== B0261.7 (Zf-tcix domain-containing protein) in Caenorhabditis elegans ==

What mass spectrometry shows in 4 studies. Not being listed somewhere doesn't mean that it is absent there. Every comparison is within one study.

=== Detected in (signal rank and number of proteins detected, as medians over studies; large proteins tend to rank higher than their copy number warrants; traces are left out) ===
- young adult | rank 2200 of 5400 (1 study)

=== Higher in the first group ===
- UV-B (60 mJ/cm2, 6 h) vs mock treatment [whole L1 larvae of Caenorhabditis elegans lin-52(n771) mutants]: 1.7-fold (n=5)
- ufd-3 mutant vs wild type [whole Caenorhabditis elegans worms]: 1.6-fold (n=3)

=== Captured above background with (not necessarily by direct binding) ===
- TurboID::PRG-1 pull-down vs TurboID::PIE-1 3'UTR control [TurboID proximity-labelling pull-downs from adult Caenorhabditis elegans]: 5.1-fold (n=3)